## Protein abundance in whole Arabidopsis thaliana Col-0 seedlings after a solvent-control incubation [1-190 of 1521]

Whole ten-day-old Arabidopsis thaliana Col-0 seedlings were moved from agar plates into a mildly acidic MES buffer containing 0.1% DMSO and gently shaken for two hours before freezing. These seedlings served as the solvent control in a study that compared the cytokinin trans-zeatin with its N-glucoside conjugates. These conjugates are often assumed to be inactive, but in this study they delayed senescence in detached cotyledons and altered the transcriptome and proteome. Proteins were measured by label-free shotgun mass spectrometry.

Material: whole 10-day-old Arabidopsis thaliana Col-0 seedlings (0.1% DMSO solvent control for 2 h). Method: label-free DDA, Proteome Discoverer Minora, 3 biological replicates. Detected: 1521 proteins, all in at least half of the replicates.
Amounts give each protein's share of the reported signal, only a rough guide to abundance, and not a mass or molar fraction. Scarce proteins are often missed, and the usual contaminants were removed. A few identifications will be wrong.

Ribulose bisphosphate carboxylase large chain (rbcL) [O03042] [30%]
Ribulose bisphosphate carboxylase small subunit 1A, chloroplastic (RBCS-1A) [P10795] [5.4%]
Ribulose bisphosphate carboxylase/oxygenase activase, chloroplastic (RCA) [P10896] [3.2%]
ATP synthase subunit beta, chloroplastic (atpB) [P19366] [2.5%]
ATP synthase subunit alpha, chloroplastic (atpA) [P56757] [2.3%]
Ribulose bisphosphate carboxylase small subunit 3B, chloroplastic (RBCS-3B) [P10798] [2.1%]
Glyceraldehyde-3-phosphate dehydrogenase GAPC2, cytosolic (GAPC2) [Q9FX54] [1.4%]
Glyceraldehyde-3-phosphate dehydrogenase GAPB, chloroplastic (GAPB) [P25857] [1.3%]
Phosphoglycerate kinase 1, chloroplastic (PGK1) [Q9LD57] [1.2%]
Oxygen-evolving enhancer protein 1-1, chloroplastic (PSBO1) [P23321] [1.2%]
Beta carbonic anhydrase 1, chloroplastic (BCA1) [P27140] [0.98%]
Glyceraldehyde-3-phosphate dehydrogenase GAPA1, chloroplastic (GAPA1) [P25856] [0.86%]
Oxygen-evolving enhancer protein 2-1, chloroplastic (PSBP1) [Q42029] [0.85%]
Elongation factor 1-alpha (At1g07920) [AT1G07920] [0.75%]
Oxygen-evolving enhancer protein 3-1, chloroplastic (PSBQ1) [Q9XFT3] [0.75%]
Fructose-bisphosphate aldolase 1, chloroplastic (FBA1) [Q9SJU4] [0.68%]
Elongation factor Tu, chloroplastic (TUFA) [P17745] [0.68%]
Transketolase-1, chloroplastic (TKL-1) [Q8RWV0] [0.65%]
Glutamine synthetase, chloroplastic/mitochondrial (GLN2) [Q43127] [0.64%]
Fructose-bisphosphate aldolase 2, chloroplastic (FBA2) [Q944G9] [0.64%]
Chaperonin 60 subunit beta 1, chloroplastic (CPN60B1) [P21240] [0.63%]
Phosphoribulokinase, chloroplastic (At1g32060) [P25697] [0.6%]
Chaperonin 60 subunit alpha 1, chloroplastic (CPN60A1) [P21238] [0.6%]
Photosystem I reaction center subunit II-1, chloroplastic (psaD1) [Q9S7H1] [0.57%]
Serine hydroxymethyltransferase 1, mitochondrial (SHM1) [Q9SZJ5] [0.56%]
Heat shock 70 kDa protein 1 (HSP70-1) [P22953] [0.51%]
Peroxiredoxin Q, chloroplastic (PRXQ) [Q9LU86] [0.51%]
Semialdehyde dehydrogenase family protein (At1g14810) [AT1G14810] [0.5%]
Fructose-bisphosphate aldolase 8, cytosolic (FBA8) [Q9LF98] [0.5%]
Chloroplast stem-loop binding protein of 41 kDa b, chloroplastic (CSP41B) [Q9SA52] [0.48%]
5-methyltetrahydropteroyltriglutamate--homocysteine methyltransferase 1 (MS1) [O50008] [0.46%]
Aminomethyltransferase, mitochondrial (GDCST) [O65396] [0.43%]
Glycolate oxidase 1 (GLO1) [Q9LRR9] [0.41%]
Catalase-2 (CAT2) [P25819] [0.39%]
Elongation factor 2 (LOS1) [Q9ASR1] [0.37%]
ATP synthase subunit beta-3, mitochondrial (At5g08680) [Q9C5A9] [0.35%]
ATP synthase gamma chain 1, chloroplastic (ATPC1) [Q01908] [0.33%]
Bifunctional enolase 2/transcriptional activator (ENO2) [P25696] [0.32%]
14-3-3-like protein GF14 chi (GRF1) [P42643] [0.31%]
Sedoheptulose-1,7-bisphosphatase, chloroplastic (At3g55800) [P46283] [0.3%]
20 kDa chaperonin, chloroplastic (CPN20) [O65282] [0.3%]
Heat shock 70 kDa protein 6, chloroplastic (HSP70-6) [Q9STW6] [0.3%]
CAB2 [AT1G29920.1] [0.29%]
Malate dehydrogenase 1, cytoplasmic (MDH1) [P93819] [0.29%]
Bet v I/Major latex protein domain-containing protein (At4g23670) [AT4G23670] [0.27%]
Chaperone protein ClpC1, chloroplastic (CLPC1) [Q9FI56] [0.26%]
2-Cys peroxiredoxin BAS1, chloroplastic (BAS1) [Q96291] [0.26%]
Glycine dehydrogenase (decarboxylating) 1, mitochondrial (GLDP1) [Q94B78] [0.26%]
Oxygen-evolving enhancer protein 3-2, chloroplastic (PSBQ2) [Q41932] [0.25%]
Beta carbonic anhydrase 2, chloroplastic (BCA2) [P42737] [0.25%]
Peptidyl-prolyl cis-trans isomerase CYP20-3, chloroplastic (CYP20-3) [P34791] [0.24%]
Beta-glucosidase 23 (BGLU23) [Q9SR37] [0.24%]
THO complex subunit 4D (ALY4) [Q6NQ72] [0.23%]
PLAT domain-containing protein 2 (PLAT2) [Q9SIE7] [0.23%]
Glycine-rich RNA-binding protein 7 (RBG7) [Q03250] [0.22%]
Lipoxygenase 2, chloroplastic (LOX2) [P38418] [0.21%]
Glutamate--glyoxylate aminotransferase 1 (GGAT1) [Q9LR30] [0.21%]
Triosephosphate isomerase, cytosolic (CTIMC) [P48491] [0.2%]
Ribulose bisphosphate carboxylase small subunit 1B, chloroplastic (RBCS-1B) [P10796] [0.2%]
Large ribosomal subunit protein uL6z/uL6y (RPL9B) [P49209] [0.19%]
Ferredoxin--NADP reductase, leaf isozyme 1, chloroplastic (LFNR1) [Q9FKW6] [0.19%]
Phosphoglycerate kinase 3, cytosolic (PGK3) [Q9SAJ4] [0.19%]
Photosystem I reaction center subunit IV A, chloroplastic (PSAE1) [Q9S831] [0.19%]
Probable ribose-5-phosphate isomerase 3, chloroplastic (RPI3) [Q9S726] [0.18%]
Myrosinase 1 (TGG1) [P37702] [0.18%]
ATP-dependent zinc metalloprotease FTSH 2, chloroplastic (FTSH2) [O80860] [0.17%]
ATP synthase subunit alpha, mitochondrial (At2g07698) [AT2G07698] [0.17%]
Actin-7 (ACT7) [P53492] [0.17%]
RNA-binding protein CP29B, chloroplastic (CP29B) [Q9ZUU4] [0.17%]
Uncharacterized protein At2g37660, chloroplastic (At2g37660) [O80934] [0.17%]
Nucleoside diphosphate kinase 1 (NDK1) [P39207] [0.16%]
Large ribosomal subunit protein bL12cz (RPL12A) [P36210] [0.16%]
Large ribosomal subunit protein uL11y (RPL12B) [Q9LFH5] [0.16%]
Glyceraldehyde-3-phosphate dehydrogenase GAPA2, chloroplastic (GAPA2) [Q9LPW0] [0.16%]
Adenosylhomocysteinase 1 (SAHH1) [O23255] [0.15%]
Photosystem I reaction center subunit N, chloroplastic (PSAN) [P49107] [0.15%]
S-adenosylmethionine synthase 4 (METK4) [Q9LUT2] [0.15%]
Magnesium-chelatase subunit ChlI-1, chloroplastic (CHLI1) [P16127] [0.15%]
Small ribosomal subunit protein bS1c (RPS1) [Q93VC7] [0.15%]
Ferredoxin--NADP reductase, leaf isozyme 2, chloroplastic (LFNR2) [Q8W493] [0.15%]
ATP-dependent zinc metalloprotease FTSH 5, chloroplastic (FTSH5) [Q9FH02] [0.14%]
Fructose-1,6-bisphosphatase 1, chloroplastic (CFBP1) [P25851] [0.14%]
Glycerate dehydrogenase HPR, peroxisomal (HPR) [Q9C9W5] [0.14%]
Malate dehydrogenase 2, peroxisomal (PMDH2) [Q9ZP05] [0.14%]
Large ribosomal subunit protein uL2z (RPL8A) [P46286] [0.14%]
Peroxiredoxin-2E, chloroplastic (PRXIIE) [Q949U7] [0.14%]
Triosephosphate isomerase, chloroplastic (TIM) [Q9SKP6] [0.14%]
V-type proton ATPase catalytic subunit A (VHA-A) [O23654] [0.14%]
Photosystem I reaction center subunit VI-2, chloroplastic (PSAH2) [Q9SUI6] [0.13%]
Malate dehydrogenase [NADP], chloroplastic (At5g58330) [Q8H1E2] [0.13%]
Photosystem I iron-sulfur center (psaC) [P62090] [0.13%]
GDSL esterase/lipase ESM1 (ESM1) [Q9LJG3] [0.13%]
Chloroplast stem-loop binding protein of 41 kDa a, chloroplastic (CSP41A) [Q9LYA9] [0.13%]
L-ascorbate peroxidase 1, cytosolic (APX1) [Q05431] [0.13%]
Glutamine synthetase cytosolic isozyme 1-2 (GLN1-2) [Q8LCE1] [0.13%]
Elongation factor 1-beta 2 (At5g19510) [Q9SCX3] [0.13%]
29 kDa ribonucleoprotein, chloroplastic (CP29A) [Q43349] [0.13%]
Elongation factor G, chloroplastic (CPEFG) [Q9SI75] [0.13%]
Ketol-acid reductoisomerase, chloroplastic (At3g58610) [Q05758] [0.12%]
Large ribosomal subunit protein uL14x/uL14z/uL14y (RPL23A) [P49690] [0.12%]
Large ribosomal subunit protein P2y (RPP2B) [Q9SLF7] [0.12%]
Geranylgeranyl diphosphate reductase, chloroplastic (CHLP) [Q9CA67] [0.12%]
Large ribosomal subunit protein uL6c (RPL6) [O23049] [0.12%]
Glutathione S-transferase F8, chloroplastic (GSTF8) [Q96266] [0.12%]
Serine hydroxymethyltransferase 4 (SHM4) [O23254] [0.12%]
Peptidyl-prolyl cis-trans isomerase CYP18-4 (CYP18-4) [Q42406] [0.12%]
Photosystem II stability/assembly factor HCF136, chloroplastic (HCF136) [O82660] [0.11%]
Oxygen-evolving enhancer protein 1-2, chloroplastic (PSBO2) [Q9S841] [0.11%]
TUB3 [AT5G62690.1] [0.11%]
Glutathione S-transferase U20 (GSTU20) [Q8L7C9] [0.11%]
Dihydrolipoyl dehydrogenase 1, mitochondrial (LPD1) [Q9M5K3] [0.11%]
Small ribosomal subunit protein eS8z (RPS8A) [Q93VG5] [0.11%]
Large ribosomal subunit protein uL10y (RPP0B) [Q42112] [0.11%]
Annexin D1 (ANN1) [Q9SYT0] [0.11%]
Large ribosomal subunit protein eL13z (RPL13B) [P41127] [0.11%]
Large ribosomal subunit protein uL1c (RPL1) [Q9LY66] [0.11%]
Large ribosomal subunit protein eL14y (RPL14B) [Q9T043] [0.1%]
Heat shock 70 kDa protein BIP1 (BIP1) [Q9LKR3] [0.1%]
Large ribosomal subunit protein uL5c (RPL5) [O04603] [0.1%]
Large ribosomal subunit protein bL9c (RPL9) [P25864] [0.1%]
Malate dehydrogenase 1, mitochondrial (At1g53240) [Q9ZP06] [0.099%]
2,3-bisphosphoglycerate-independent phosphoglycerate mutase 1 (PGM1) [O04499] [0.099%]
ATP synthase subunit delta, chloroplastic (ATPD) [Q9SSS9] [0.098%]
Glutathione S-transferase F9 (GSTF9) [O80852] [0.097%]
Pyridoxal 5'-phosphate synthase subunit PDX1.1 (PDX11) [O80448] [0.096%]
Aspartate aminotransferase, chloroplastic (ASP5) [P46248] [0.096%]
PYK10-binding protein 1 (PBP1) [O04314] [0.095%]
Small ribosomal subunit protein cS22 (PSRP2) [Q8VYM4] [0.095%]
Porphobilinogen deaminase, chloroplastic (HEMC) [Q43316] [0.093%]
Heat shock protein 90-5, chloroplastic (HSP90-5) [Q9SIF2] [0.093%]
Thiamine thiazole synthase, chloroplastic (THI1) [Q38814] [0.091%]
Small ribosomal subunit protein uS5c (rps5) [P93014] [0.091%]
Cytosolic isocitrate dehydrogenase [NADP] (CICDH) [Q9SRZ6] [0.088%]
Heat shock 70 kDa protein 3 (HSP70-3) [O65719] [0.088%]
Small ribosomal subunit protein uS2z (RPSaA) [Q08682] [0.088%]
Photosystem I chlorophyll a/b-binding protein 3-1, chloroplastic (LHCA3) [Q9SY97] [0.086%]
ATPase b'-subunit (At4g32260) [AT4G32260] [0.085%]
Biotin carboxylase, chloroplastic (CAC2) [O04983] [0.085%]
Protein PLASTID TRANSCRIPTIONALLY ACTIVE 16, chloroplastic (PTAC16) [Q9STF2] [0.085%]
Probable elongation factor 1-gamma 2 (At1g57720) [Q9FVT2] [0.084%]
Small ribosomal subunit protein uS10z/uS10x (RPS20A) [P49200] [0.084%]
Heat shock protein 90-2 (HSP90-2) [P55737] [0.084%]
Small ribosomal subunit protein RACK1z (RACK1A) [O24456] [0.084%]
Mitochondrial outer membrane protein porin 3 (VDAC3) [Q9SMX3] [0.084%]
Eukaryotic initiation factor 4A-1 (EIF4A1) [P41376] [0.084%]
Germin-like protein subfamily 3 member 3 (GER3) [P94072] [0.082%]
Small ribosomal subunit protein uS11z (RPS14A) [Q9SIH0] [0.082%]
Plastid-lipid-associated protein 6, chloroplastic (PAP6) [Q9LW57] [0.081%]
Large ribosomal subunit protein eL22z (RPL22B) [Q9M9W1] [0.08%]
Glutamate-1-semialdehyde 2,1-aminomutase 2, chloroplastic (GSA2) [Q42522] [0.08%]
Monodehydroascorbate reductase 1, peroxisomal (MDAR1) [Q9LFA3] [0.08%]
Large ribosomal subunit protein uL4y (RPL4D) [P49691] [0.08%]
Glycine cleavage system H protein 3, mitochondrial (GDH3) [Q9LQL0] [0.079%]
ATP synthase epsilon chain, chloroplastic (atpE) [P09468] [0.078%]
V-type proton ATPase subunit E1 (VHA-E1) [Q39258] [0.078%]
Glutathione S-transferase U19 (GSTU19) [Q9ZRW8] [0.077%]
Malate dehydrogenase, chloroplastic (At3g47520) [Q9SN86] [0.076%]
Uroporphyrinogen decarboxylase 2, chloroplastic (HEME2) [O22886] [0.075%]
Large ribosomal subunit protein uL18z (RPL5A) [Q8LBI1] [0.075%]
Small ribosomal subunit protein eS17z (RPS17A) [P49205] [0.074%]
Small ribosomal subunit protein eS1z (RPS3AA) [Q9CAV0] [0.074%]
Cytochrome f (petA) [P56771] [0.074%]
Soluble inorganic pyrophosphatase 6, chloroplastic (PPA6) [Q9LXC9] [0.073%]
AT5G36790 [AT5G36790.1] [0.073%]
Monodehydroascorbate reductase, chloroplastic/mitochondrial (MDAR5) [P92947] [0.072%]
Cell division control protein 48 homolog A (CDC48A) [P54609] [0.071%]
Large ribosomal subunit protein uL3c (RPL3A) [Q9SKX4] [0.071%]
Protochlorophyllide reductase B, chloroplastic (PORB) [P21218] [0.07%]
Non-specific lipid-transfer protein 1 (LTP1) [Q42589] [0.069%]
Elongation factor 1-delta 1 (At1g30230) [P48006] [0.069%]
ATP-dependent Clp protease proteolytic subunit-related protein 3, chloroplastic (CLPR3) [Q8L770] [0.069%]
Glycine-rich RNA-binding protein 8 (RBG8) [Q03251] [0.068%]
Large ribosomal subunit protein eL28z (RPL28A) [O82204] [0.068%]
Large ribosomal subunit protein uL5z (RPL11A) [P42795] [0.068%]
S-adenosylmethionine synthase 3 (METK3) [Q9SJL8] [0.066%]
Cysteine synthase, chloroplastic/chromoplastic (OASB) [P47999] [0.066%]
Glutathione S-transferase DHAR1, mitochondrial (DHAR1) [Q9FWR4] [0.066%]
RGG repeats nuclear RNA binding protein C (RGGC) [Q9LVT8] [0.066%]
Chaperonin CPN60, mitochondrial (CPN60) [P29197] [0.066%]
AT5G62350 [AT5G62350.1] [0.066%, seen in 2 of 3]
Trigger factor-like protein TIG, Chloroplastic (TIG) [Q8S9L5] [0.065%]
Large ribosomal subunit protein eL14z (RPL14A) [Q9SIM4] [0.063%]
31 kDa ribonucleoprotein, chloroplastic (CP31A) [Q04836] [0.063%]
Myrosinase 2 (TGG2) [Q9C5C2] [0.062%]
Phosphoglycerate kinase 2, chloroplastic (At1g56190) [P50318] [0.062%]
Small ribosomal subunit protein uS10c (RPS10) [Q9LK61] [0.062%]
UDP-glucose 6-dehydrogenase 3 (UGD3) [Q9LF33] [0.062%]
Glucose-1-phosphate adenylyltransferase large subunit 1, chloroplastic (ADG2) [P55229] [0.062%]
D-3-phosphoglycerate dehydrogenase 1, chloroplastic (PGDH1) [O49485] [0.061%]
3-ketoacyl-CoA thiolase 2, peroxisomal (PED1) [Q56WD9] [0.06%]

Rubisco large and small subunits, Rubisco activase, chloroplast ATP synthase and Calvin cycle enzymes lead the list, as expected for green seedling tissue. Photorespiratory enzymes such as glycolate oxidase, catalase-2, serine hydroxymethyltransferase 1 and the glycine decarboxylase subunits also rank high. Roots are included in the material, but their proteins are outweighed by the abundant photosynthetic machinery of the shoots.